**carbonic anhydrase (Ca14) in Rattus norvegicus [A2IBE0]**

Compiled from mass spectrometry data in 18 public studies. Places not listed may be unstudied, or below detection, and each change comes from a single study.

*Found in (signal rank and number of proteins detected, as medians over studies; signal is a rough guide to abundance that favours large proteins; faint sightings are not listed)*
spinal dorsal horn | rank 340 of 1700 (1 study)
retina | rank 230 of 350 (1 study)
trigeminal ganglion | rank 1200 of 4800 (1 study)
urine | rank 830 of 1900 (1 study)
skeletal muscle | rank 1300 of 3400 (1 study)
heart | rank 1500 of 4400 (3 studies, 1200 to 2600)
heart primordium | rank 2300 of 7200 (1 study)
kidney | rank 2400 of 7300 (3 studies, 1500 to 2600)
primitive heart tube | rank 2700 of 7100 (1 study)
liver | rank 2100 of 4300 (4 studies, 1100 to 2500)
heart left ventricle | rank 1900 of 3300 (2 studies, 1700 to 2100)
frontal cortex | rank 4600 of 6700 (1 study)
hippocampus | rank 5200 of 8500 (2 studies, 5000 to 5400)

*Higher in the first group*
left ventricular myocardium of adult male Sprague-Dawley rats; 4 h after 13.5 min ischemia-reperfusion vs early time point, without preconditioning: 1.3x (n=8)

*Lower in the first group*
hippocampus of 8.5-month-old male rats; NHE6 knockout vs wild type: 1.8x (n=7)